# At4g40050 Signal transducer, putative (DUF3550/UPF0682) in Arabidopsis thaliana

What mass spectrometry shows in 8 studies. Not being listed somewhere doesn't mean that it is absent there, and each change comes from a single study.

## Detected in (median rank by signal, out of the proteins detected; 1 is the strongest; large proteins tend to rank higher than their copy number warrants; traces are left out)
  seed [no. 4100 of 7800 (1 study)]
  root [no. 4200 of 7100 (2 studies, 3500 to 4900)]
  whole plant [no. 7100 of 10000 (1 study)]

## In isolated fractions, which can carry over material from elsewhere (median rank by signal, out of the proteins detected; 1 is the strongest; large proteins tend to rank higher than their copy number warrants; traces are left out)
  cultured cells, clathrin-coated vesicles [no. 950 of 3400 (1 study)]

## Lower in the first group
  nitrogen starvation vs control with nitrogen [Arabidopsis thaliana Col-0 plants]: 5.3x (n=4)

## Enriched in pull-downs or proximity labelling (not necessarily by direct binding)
  TurboID-ROP6 pull-down vs TurboID-YFP alone, both mock-treated [streptavidin pull-downs from 7-day-old Arabidopsis thaliana seedlings expressing TurboID-Venus-ROP6 vs streptavidin pull-downs from 7-day-old Arabidopsis thaliana seedlings expressing TurboID-YFP]: quantified only in ROP6 mock (n=3)
  5PCP-InsP5 bead pull-down vs control beads [shoots of 3-week-old Arabidopsis thaliana seedlings]: quantified only in InsP7 analog beads (n=2)